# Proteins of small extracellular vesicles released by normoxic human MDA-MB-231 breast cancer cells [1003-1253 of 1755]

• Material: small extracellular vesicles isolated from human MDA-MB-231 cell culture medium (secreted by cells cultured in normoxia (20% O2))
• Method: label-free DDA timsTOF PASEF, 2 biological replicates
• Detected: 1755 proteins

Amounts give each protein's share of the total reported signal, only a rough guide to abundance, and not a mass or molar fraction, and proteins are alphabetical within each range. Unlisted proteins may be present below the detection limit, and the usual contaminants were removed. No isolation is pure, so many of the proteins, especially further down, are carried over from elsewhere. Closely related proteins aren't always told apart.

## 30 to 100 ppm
• ACOT7 Cytosolic acyl coenzyme A thioester hydrolase [O00154]	annotated in: cytoplasm and cytosol
• ADSS2 Adenylosuccinate synthetase isozyme 2 [P30520]	annotated in: cytoplasm and mitochondrion
• AREG Amphiregulin [P15514]	annotated in: membrane
• ARPC1A Actin-related protein 2/3 complex subunit 1A [Q92747]	annotated in: cytoplasm and cytoskeleton
• ASNS Asparagine synthetase [glutamine-hydrolyzing] [P08243]
• ATP2B3 Plasma membrane calcium-transporting ATPase 3 [Q16720]	annotated in: cell membrane and presynaptic cell membrane
• ATP5F1C ATP synthase F(1) complex subunit gamma, mitochondrial [P36542]	annotated in: mitochondrion
• BAG3 BAG family molecular chaperone regulator 3 [O95817]	annotated in: nucleus and cytoplasm
• BOLA2 BolA-like protein 2 [Q9H3K6]	annotated in: cytoplasm and nucleus
• CAT Catalase [P04040]	annotated in: peroxisome
• CAVIN1 Caveolae-associated protein 1 [Q6NZI2]	annotated in: membrane and caveola
• CERS2 Ceramide synthase 2 [Q96G23]	annotated in: endoplasmic reticulum
• CHMP4A Charged multivesicular body protein 4a [Q9BY43]	annotated in: cytoplasmic vesicle membrane and late endosome membrane
• CKLF Chemokine-like factor [Q9UBR5]	annotated in: secreted and membrane
• CLEC11A C-type lectin domain family 11 member A [Q9Y240]	annotated in: cytoplasm and secreted
• CORO1B Coronin-1B [Q9BR76]	annotated in: cytoplasm and cytoskeleton
• COX4I1 Cytochrome c oxidase subunit 4 isoform 1, mitochondrial [P13073]	annotated in: mitochondrion
• CPB2 Carboxypeptidase B2 [Q96IY4]	annotated in: secreted
• CTNND1 Catenin delta-1 [O60716]	annotated in: cell junction and adherens junction
• CYCS Cytochrome c [P99999]	annotated in: mitochondrion
• DDX19A/DDX19B ATP-dependent RNA helicase DDX19A [Q9NUU7]	annotated in: cytoplasm and nucleus
• DHCR7 7-dehydrocholesterol reductase [Q9UBM7]	annotated in: endoplasmic reticulum
• DNM2 Dynamin-2 [P50570]	annotated in: cytoplasm and cytoskeleton
• DPM3 Dolichol-phosphate mannosyltransferase subunit 3 [Q9P2X0]	annotated in: endoplasmic reticulum
• DPYSL2 Dihydropyrimidinase-related protein 2 [Q16555]	annotated in: cytoplasm and cytosol
• EIF3G Eukaryotic translation initiation factor 3 subunit G [O75821]	annotated in: cytoplasm and nucleus
• ELAVL1 ELAV-like protein 1 [Q15717]	annotated in: cytoplasm and nucleus
• F11R Junctional adhesion molecule A [Q9Y624]	annotated in: cell junction and tight junction
• F2RL1 Proteinase-activated receptor 2 [P55085]	annotated in: cell membrane
• FXR1 RNA-binding protein FXR1 [P51114]	annotated in: cytoplasm and cytoplasmic ribonucleoprotein granule
• GLOD4 Glyoxalase domain-containing protein 4 [Q9HC38]	annotated in: mitochondrion
• HK2 Hexokinase-2 [P52789]	annotated in: mitochondrion and cytoplasm
• HLA-E HLA class I histocompatibility antigen, alpha chain E [P13747]	annotated in: cell membrane and Golgi
• HNRNPAB Heterogeneous nuclear ribonucleoprotein A/B [Q99729]	annotated in: nucleus and cytoplasm
• HNRNPH3 Heterogeneous nuclear ribonucleoprotein H3 [P31942]	annotated in: nucleus
• IARS2 Isoleucine--tRNA ligase, mitochondrial [Q9NSE4]	annotated in: mitochondrion
• IL6ST Interleukin-6 receptor subunit beta [P40189]	annotated in: cell membrane and secreted
• LIPG Endothelial lipase [Q9Y5X9]	annotated in: secreted
• MARS1 Methionine--tRNA ligase, cytoplasmic [P56192]	annotated in: cytoplasm and cytosol
• MAT2B Methionine adenosyltransferase 2 subunit beta [Q9NZL9]
• MFSD1 Lysosomal dipeptide transporter MFSD1 [Q9H3U5]	annotated in: lysosome
• MLEC Malectin [Q14165]	annotated in: endoplasmic reticulum
• MYADM Myeloid-associated differentiation marker [Q96S97]	annotated in: membrane
• NAA15 N-alpha-acetyltransferase 15, NatA auxiliary subunit [Q9BXJ9]	annotated in: cytoplasm and nucleus
• OAT Ornithine aminotransferase, mitochondrial [P04181]	annotated in: mitochondrion
• PEPD Xaa-Pro dipeptidase [P12955]
• PFKL ATP-dependent 6-phosphofructokinase, liver type [P17858]	annotated in: cytoplasm
• POLR2A DNA-directed RNA polymerase II subunit RPB1 [P24928]	annotated in: nucleus and cytoplasm
• POLR2H DNA-directed RNA polymerases I, II, and III subunit RPABC3 [P52434]	annotated in: nucleus and nucleolus
• PPP1CC Serine/threonine-protein phosphatase PP1-gamma catalytic subunit [P36873]	annotated in: cytoplasm and nucleus
• PSMD14 26S proteasome non-ATPase regulatory subunit 14 [O00487]
• PURA Transcriptional activator protein Pur-alpha [Q00577]	annotated in: nucleus
• RAB32 Ras-related protein Rab-32 [Q13637]	annotated in: mitochondrion and cytoplasmic vesicle
• RBBP4 Histone-binding protein RBBP4 [Q09028]	annotated in: nucleus and chromosome
• RNF167 E3 ubiquitin-protein ligase RNF167 [Q9H6Y7]	annotated in: lysosome and endosome membrane
• RPA1 Replication protein A 70 kDa DNA-binding subunit [P27694]	annotated in: nucleus and pml body
• SCARF1 Scavenger receptor class F member 1 [Q14162]	annotated in: membrane
• SEC24C Protein transport protein Sec24C [P53992]	annotated in: cytoplasmic vesicle and copii-coated vesicle membrane
• SERPINE2 Glia-derived nexin [P07093]	annotated in: secreted and extracellular space
• SLC22A3 Solute carrier family 22 member 3 [O75751]	annotated in: cell membrane and apical cell membrane
• SLC43A1 Large neutral amino acids transporter small subunit 3 [O75387]	annotated in: cell membrane and apical cell membrane
• SLC46A1 Proton-coupled folate transporter [Q96NT5]	annotated in: cell membrane and apical cell membrane
• SLC49A4 Solute carrier family 49 member 4 [Q96SL1]	annotated in: lysosome
• SMC3 Structural maintenance of chromosomes protein 3 [Q9UQE7]	annotated in: nucleus and chromosome
• SMC4 Structural maintenance of chromosomes protein 4 [Q9NTJ3]	annotated in: nucleus and cytoplasm
• SRPX Sushi repeat-containing protein SRPX [P78539]	annotated in: cell surface
• TM9SF4 Transmembrane 9 superfamily member 4 [Q92544]	annotated in: membrane and Golgi
• TMA7 Translation machinery-associated protein 7 [Q9Y2S6]
• TMEM30A Cell cycle control protein 50A [Q9NV96]	annotated in: membrane and cell membrane
• TNFRSF10B Tumor necrosis factor receptor superfamily member 10B [O14763]	annotated in: membrane
• TRIM25 E3 ubiquitin/ISG15 ligase TRIM25 [Q14258]	annotated in: cytoplasm and stress granule
• TRIM28 Transcription intermediary factor 1-beta [Q13263]	annotated in: nucleus
• TUBG1/TUBG2 Tubulin gamma-1 chain [P23258]	annotated in: cytoplasm and cytoskeleton
• UAP1 UDP-N-acetylhexosamine pyrophosphorylase [Q16222]	annotated in: cytoplasm and cytosol
• UGCG Ceramide glucosyltransferase [Q16739]	annotated in: Golgi
• VANGL1 Vang-like protein 1 [Q8TAA9]	annotated in: cell membrane
• VTI1B Vesicle transport through interaction with t-SNAREs homolog 1B [Q9UEU0]	annotated in: early endosome membrane and late endosome membrane
• WBP2 WW domain-binding protein 2 [Q969T9]	annotated in: cytoplasm and nucleus
• XPO5 Exportin-5 [Q9HAV4]	annotated in: nucleus and cytoplasm
• YKT6 Synaptobrevin homolog YKT6 [O15498]	annotated in: cytoplasm and cytosol

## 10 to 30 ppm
• AAMP Angio-associated migratory cell protein [Q13685]	annotated in: cell membrane and cytoplasm
• ACOT9 Acyl-coenzyme A thioesterase 9, mitochondrial [Q9Y305]	annotated in: mitochondrion
• ADAM17 Disintegrin and metalloproteinase domain-containing protein 17 [P78536]	annotated in: cell membrane
• AFDN Afadin [P55196]	annotated in: cell junction and adherens junction
• AHCYL1/AHCYL2 S-adenosylhomocysteine hydrolase-like protein 1 [O43865]	annotated in: endoplasmic reticulum and cytoplasm
• AHSA1 Activator of 90 kDa heat shock protein ATPase homolog 1 [O95433]	annotated in: cytoplasm and cytosol
• AIMP2 Aminoacyl tRNA synthase complex-interacting multifunctional protein 2 [Q13155]	annotated in: cytoplasm and cytosol
• ANO6 Anoctamin-6 [Q4KMQ2]	annotated in: cell membrane
• AP1M1 AP-1 complex subunit mu-1 [Q9BXS5]	annotated in: Golgi and cytoplasmic vesicle
• AP2S1 AP-2 complex subunit sigma [P53680]	annotated in: cell membrane and membrane
• ARF4 ADP-ribosylation factor 4 [P18085]	annotated in: Golgi and membrane
• ARF5 ADP-ribosylation factor 5 [P84085]	annotated in: Golgi and cytoplasm
• ARF6 ADP-ribosylation factor 6 [P62330]	annotated in: cytoplasm and cytosol
• ARL6IP1 ADP-ribosylation factor-like protein 6-interacting protein 1 [Q15041]	annotated in: endomembrane system and endoplasmic reticulum
• ARPC3 Actin-related protein 2/3 complex subunit 3 [O15145]	annotated in: cytoplasm and cytoskeleton
• ATP5F1D ATP synthase F(1) complex subunit delta, mitochondrial [P30049]	annotated in: mitochondrion
• ATP5ME ATP synthase F(0) complex subunit e, mitochondrial [P56385]	annotated in: mitochondrion
• ATP6AP1 V-type proton ATPase subunit S1 [Q15904]	annotated in: endoplasmic reticulum and cytoplasmic vesicle
• AURKB Aurora kinase B [Q96GD4]	annotated in: nucleus and chromosome
• BMPR1A Bone morphogenetic protein receptor type-1A [P36894]	annotated in: cell membrane and cell surface
• BNIP3 BCL2/adenovirus E1B 19 kDa protein-interacting protein 3 [Q12983]	annotated in: mitochondrion
• BRK1 Protein BRICK1 [Q8WUW1]	annotated in: cytoplasm and cytoskeleton
• BTN2A1 Butyrophilin subfamily 2 member A1 [Q7KYR7]	annotated in: membrane
• CAMK2D Calcium/calmodulin-dependent protein kinase type II subunit delta [Q13557]	annotated in: cell membrane and sarcolemma
• CAPZB F-actin-capping protein subunit beta [P47756]	annotated in: cytoplasm and cytoskeleton
• CARM1 Histone-arginine methyltransferase CARM1 [Q86X55]	annotated in: nucleus and cytoplasm
• CBR1 Carbonyl reductase [NADPH] 1 [P16152]	annotated in: cytoplasm
• CBX3 Chromobox protein homolog 3 [Q13185]	annotated in: nucleus
• CD63 CD63 antigen [P08962]	annotated in: cell membrane and lysosome
• CHP1 Calcineurin B homologous protein 1 [Q99653]	annotated in: nucleus and cytoplasm
• CKB Creatine kinase B-type [P12277]	annotated in: cytoplasm and cytosol
• CLDN12 Claudin-12 [P56749]	annotated in: cell junction and tight junction
• CLNS1A Methylosome subunit pICln [P54105]	annotated in: cytoplasm and cytosol
• CLUH Clustered mitochondria protein homolog [O75153]	annotated in: cytoplasm and cytoplasmic granule
• CMPK1 UMP-CMP kinase [P30085]	annotated in: nucleus and cytoplasm
• CNBP CCHC-type zinc finger nucleic acid binding protein [P62633]	annotated in: nucleus and cytoplasm
• COASY Bifunctional coenzyme A synthase [Q13057]	annotated in: cytoplasm and mitochondrion
• COPB1 Coatomer subunit beta [P53618]	annotated in: cytoplasm and Golgi
• CPD Carboxypeptidase D [O75976]	annotated in: cell membrane
• CPVL Probable serine carboxypeptidase CPVL [Q9H3G5]
• CSNK2A2 Casein kinase II subunit alpha' [P19784]	annotated in: nucleus and cytoplasm
• CTNNB1 Catenin beta-1 [P35222]	annotated in: cytoplasm and nucleus
• CTSD Cathepsin D [P07339]	annotated in: lysosome and melanosome
• CTSL Procathepsin L [P07711]	annotated in: lysosome and apical cell membrane
• DBI Acyl-CoA-binding protein [P07108]	annotated in: endoplasmic reticulum and Golgi
• DCBLD2 Discoidin, CUB and LCCL domain-containing protein 2 [Q96PD2]	annotated in: membrane
• DERPC Decreased expression in renal and prostate cancer protein [P0CG12]	annotated in: nucleus
• DLST Dihydrolipoyllysine-residue succinyltransferase component of 2-oxoglutarate dehydrogenase complex, mitochondrial [P36957]	annotated in: mitochondrion and nucleus
• DPM1 Dolichol-phosphate mannosyltransferase subunit 1 [O60762]	annotated in: endoplasmic reticulum
• DUT Deoxyuridine 5'-triphosphate nucleotidohydrolase, mitochondrial [P33316]	annotated in: nucleus and mitochondrion
• ECHS1 Enoyl-CoA hydratase, mitochondrial [P30084]	annotated in: mitochondrion
• EFNB2 Ephrin-B2 [P52799]	annotated in: cell membrane and cell junction
• EIF4E Eukaryotic translation initiation factor 4E [P06730]	annotated in: cytoplasm and p-body
• EPHB2/EPHA7 Ephrin type-B receptor 2 [P29323]	annotated in: cell membrane and cell projection
• ERAP1 Endoplasmic reticulum aminopeptidase 1 [Q9NZ08]	annotated in: endoplasmic reticulum
• ERP44 Endoplasmic reticulum resident protein 44 [Q9BS26]	annotated in: endoplasmic reticulum
• ESYT1 Extended synaptotagmin-1 [Q9BSJ8]	annotated in: endoplasmic reticulum and cell membrane
• F2R Proteinase-activated receptor 1 [P25116]	annotated in: cell membrane
• F9 Coagulation factor IX [P00740]	annotated in: secreted
• FH Fumarate hydratase, mitochondrial [P07954]	annotated in: mitochondrion and cytoplasm
• FLII Protein flightless-1 homolog [Q13045]	annotated in: nucleus and cytoplasm
• FMOD Fibromodulin [Q06828]	annotated in: secreted and extracellular space
• FZD6 Frizzled-6 [O60353]	annotated in: membrane and cell membrane
• GAA Lysosomal alpha-glucosidase [P10253]	annotated in: lysosome
• GCLM Glutamate--cysteine ligase regulatory subunit [P48507]
• GCSH Glycine cleavage system H protein, mitochondrial [P23434]	annotated in: mitochondrion
• GEMIN5 Gem-associated protein 5 [Q8TEQ6]	annotated in: nucleus and nucleoplasm
• GLRX Glutaredoxin-1 [P35754]	annotated in: cytoplasm
• GMPR2 GMP reductase 2 [Q9P2T1]
• GOLGA7 Golgin subfamily A member 7 [Q7Z5G4]	annotated in: Golgi
• GTPBP4 GTP-binding protein 4 [Q9BZE4]	annotated in: nucleus and nucleolus
• H1-10 Histone H1.10 [Q92522]	annotated in: nucleus and chromosome
• HEBP1 Heme-binding protein 1 [Q9NRV9]	annotated in: cytoplasm
• HMGB1/HMGB1P1 High mobility group protein B1 [P09429]	annotated in: nucleus and chromosome
• HNRNPR Heterogeneous nuclear ribonucleoprotein R [O43390]	annotated in: nucleus and microsome
• HPRT1 Hypoxanthine-guanine phosphoribosyltransferase [P00492]	annotated in: cytoplasm
• IFNGR1 Interferon gamma receptor 1 [P15260]	annotated in: cell membrane
• IMMT MICOS complex subunit MIC60 [Q16891]	annotated in: mitochondrion
• IQGAP3 Ras GTPase-activating-like protein IQGAP3 [Q86VI3]
• KCT2 Keratinocyte-associated transmembrane protein 2 [Q8NC54]	annotated in: membrane
• KIDINS220 Kinase D-interacting substrate of 220 kDa [Q9ULH0]	annotated in: membrane and late endosome
• LIMS1/LIMS2 LIM and senescent cell antigen-like-containing domain protein 1 [P48059]	annotated in: cell junction and focal adhesion
• LMAN1 Protein ERGIC-53 [P49257]	annotated in: endoplasmic reticulum and Golgi
• LRRC47 Leucine-rich repeat-containing protein 47 [Q8N1G4]
• LRRC8C Volume-regulated anion channel subunit LRRC8C [Q8TDW0]	annotated in: cell membrane and endoplasmic reticulum
• MCM4 DNA replication licensing factor MCM4 [P33991]	annotated in: nucleus and chromosome
• MINK1 Misshapen-like kinase 1 [Q8N4C8]	annotated in: cytoplasm and postsynaptic density
• MPDU1 Mannose-P-dolichol utilization defect 1 protein [O75352]	annotated in: membrane
• MPP1 55 kDa erythrocyte membrane protein [Q00013]	annotated in: cell membrane and cell projection
• MTCH2 Mitochondrial carrier homolog 2 [Q9Y6C9]	annotated in: mitochondrion
• MTPN Myotrophin [P58546]	annotated in: cytoplasm and nucleus
• MUCL1 Mucin-like protein 1 [Q96DR8]	annotated in: secreted and membrane
• NDUFA4 Cytochrome c oxidase subunit NDUFA4 [O00483]	annotated in: mitochondrion
• NME1 Nucleoside diphosphate kinase A [P15531]	annotated in: cytoplasm and nucleus
• NUDT5 ADP-sugar pyrophosphatase [Q9UKK9]	annotated in: nucleus
• P2RX4 P2X purinoceptor 4 [Q99571]	annotated in: cell membrane and lysosome
• PFN2 Profilin-2 [P35080]	annotated in: cytoplasm and cytoskeleton
• PGAM5 Serine/threonine-protein phosphatase PGAM5, mitochondrial [Q96HS1]	annotated in: mitochondrion
• PGM1 Phosphoglucomutase-1 [P36871]	annotated in: cytoplasm
• PLPP2 Phospholipid phosphatase 2 [O43688]	annotated in: membrane and cell membrane
• PNP Purine nucleoside phosphorylase [P00491]	annotated in: cytoplasm
• POLR2B DNA-directed RNA polymerase II subunit RPB2 [P30876]	annotated in: nucleus
• PPAT Amidophosphoribosyltransferase [Q06203]
• PPID Peptidyl-prolyl cis-trans isomerase D [Q08752]	annotated in: cytoplasm and nucleus
• PPM1G Protein phosphatase 1G [O15355]	annotated in: cytoplasm and membrane
• PRPF4 U4/U6 small nuclear ribonucleoprotein Prp4 [O43172]	annotated in: nucleus
• PSMC3 26S proteasome regulatory subunit 6A [P17980]	annotated in: cytoplasm and nucleus
• PSMD8 26S proteasome non-ATPase regulatory subunit 8 [P48556]
• PTBP1 Polypyrimidine tract-binding protein 1 [P26599]	annotated in: nucleus
• QDPR Dihydropteridine reductase [P09417]
• RAD23B UV excision repair protein RAD23 homolog B [P54727]	annotated in: nucleus and cytoplasm
• RAE1 mRNA export factor RAE1 [P78406]	annotated in: cytoplasm and nucleus
• RANBP1 Ran-specific GTPase-activating protein [P43487]
• RANGAP1 Ran GTPase-activating protein 1 [P46060]	annotated in: cytoplasm and nucleus
• RBMX RNA-binding motif protein, X chromosome [P38159]	annotated in: nucleus
• ROCK2 Rho-associated protein kinase 2 [O75116]	annotated in: cytoplasm and cell membrane
• RPL38 Large ribosomal subunit protein eL38 [P63173]	annotated in: cytoplasm
• RRAS Ras-related protein R-Ras [P10301]	annotated in: cell membrane
• RRM2 Ribonucleoside-diphosphate reductase subunit M2 [P31350]	annotated in: cytoplasm and nucleus
• S100A16 Protein S100-A16 [Q96FQ6]	annotated in: nucleus and nucleolus
• SBDS Ribosome maturation protein SBDS [Q9Y3A5]	annotated in: cytoplasm and nucleus
• SDCBP2 Syntenin-2 [Q9H190]	annotated in: cytoplasm and nucleus
• SDHA Succinate dehydrogenase [ubiquinone] flavoprotein subunit, mitochondrial [P31040]	annotated in: mitochondrion
• SEC23A Protein transport protein Sec23A [Q15436]	annotated in: cytoplasmic vesicle and copii-coated vesicle membrane
• SEC61A1/SEC61A2 Protein transport protein Sec61 subunit alpha isoform 1 [P61619]	annotated in: endoplasmic reticulum
• SEC61B Protein transport protein Sec61 subunit beta [P60468]	annotated in: endoplasmic reticulum
• SERBP1 SERPINE1 mRNA-binding protein 1 [Q8NC51]	annotated in: cytoplasm and nucleus
• SFXN3 Sideroflexin-3 [Q9BWM7]	annotated in: mitochondrion
• SLC25A11 Mitochondrial 2-oxoglutarate/malate carrier protein [Q02978]	annotated in: mitochondrion
• SLC37A2 Glucose-6-phosphate exchanger SLC37A2 [Q8TED4]	annotated in: endoplasmic reticulum
• SLK STE20-like serine/threonine-protein kinase [Q9H2G2]	annotated in: cytoplasm
• SNTB2 Beta-2-syntrophin [Q13425]	annotated in: membrane and cytoplasmic vesicle
• SNX12 Sorting nexin-12 [Q9UMY4]	annotated in: membrane
• SNX27 Sorting nexin-27 [Q96L92]	annotated in: early endosome membrane and cytoplasm
• SOD2 Superoxide dismutase [Mn], mitochondrial [P04179]	annotated in: mitochondrion
• SORD Sorbitol dehydrogenase [Q00796]	annotated in: mitochondrion and cell projection
• SRI Sorcin [P30626]	annotated in: cytoplasm and sarcoplasmic reticulum membrane
• SSR4 Translocon-associated protein subunit delta [P51571]	annotated in: endoplasmic reticulum
• SSRP1 FACT complex subunit SSRP1 [Q08945]	annotated in: nucleus and nucleolus
• STAM Signal transducing adapter molecule 1 [Q92783]	annotated in: cytoplasm and early endosome membrane
• STAT1 Signal transducer and activator of transcription 1-alpha/beta [P42224]	annotated in: cytoplasm and nucleus
• STMN1 Stathmin [P16949]	annotated in: cytoplasm and cytoskeleton
• STX3 Syntaxin-3 [Q13277]	annotated in: apical cell membrane and nucleus
• STX7 Syntaxin-7 [O15400]	annotated in: early endosome membrane
• SUB1 Activated RNA polymerase II transcriptional coactivator p15 [P53999]	annotated in: nucleus
• SUCLG1 Succinate--CoA ligase [ADP/GDP-forming] subunit alpha, mitochondrial [P53597]	annotated in: mitochondrion
• SUCLG2 Succinate--CoA ligase [GDP-forming] subunit beta, mitochondrial [Q96I99]	annotated in: mitochondrion
• SUGT1 Protein SGT1 homolog [Q9Y2Z0]	annotated in: cytoplasm and nucleus
• SUMO1/SUMO1P1 Small ubiquitin-related modifier 1 [P63165]	annotated in: nucleus and cytoplasm
• SYT1/SYT2 Synaptotagmin-1 [P21579]	annotated in: cytoplasmic vesicle and secretory vesicle membrane
• TARDBP TAR DNA-binding protein 43 [Q13148]	annotated in: nucleus and cytoplasm
• TFG Protein TFG [Q92734]	annotated in: endoplasmic reticulum
• TIPRL TIP41-like protein [O75663]	annotated in: cytoplasm
• TMC6 Transmembrane channel-like protein 6 [Q7Z403]	annotated in: endoplasmic reticulum and Golgi
• TMED7 Transmembrane emp24 domain-containing protein 7 [Q9Y3B3]	annotated in: endoplasmic reticulum and Golgi
• TMEM63A Mechanosensitive cation channel TMEM63A [O94886]	annotated in: lysosome and early endosome membrane
• TOMM20 Mitochondrial import receptor subunit TOM20 homolog [Q15388]	annotated in: mitochondrion
• TOP2A DNA topoisomerase 2-alpha [P11388]	annotated in: cytoplasm and nucleus
• TRIP10 Cdc42-interacting protein 4 [Q15642]	annotated in: cytoplasm and cytoskeleton
• TUBB1 Tubulin beta-1 chain [Q9H4B7]	annotated in: cytoplasm and cytoskeleton
• TXNDC12 Thioredoxin domain-containing protein 12 [O95881]	annotated in: endoplasmic reticulum
• TXNL1 Thioredoxin-like protein 1 [O43396]	annotated in: cytoplasm and nucleus
• U2AF1 Splicing factor U2AF 35 kDa subunit [Q01081]	annotated in: nucleus
• UBA6 Ubiquitin-like modifier-activating enzyme 6 [A0AVT1]
• UBE2V2 Ubiquitin-conjugating enzyme E2 variant 2 [Q15819]
• UGGT1 UDP-glucose:glycoprotein glucosyltransferase 1 [Q9NYU2]	annotated in: endoplasmic reticulum
• UQCRC1 Cytochrome b-c1 complex subunit 1, mitochondrial [P31930]	annotated in: mitochondrion
• USP6NL USP6 N-terminal-like protein [Q92738]	annotated in: Golgi and cytoplasmic vesicle
• VBP1 Prefoldin subunit 3 [P61758]	annotated in: cytoplasm and nucleus
• VPS37B Vacuolar protein sorting-associated protein 37B [Q9H9H4]	annotated in: late endosome membrane
• XPNPEP1 Xaa-Pro aminopeptidase 1 [Q9NQW7]	annotated in: cytoplasm and cytosol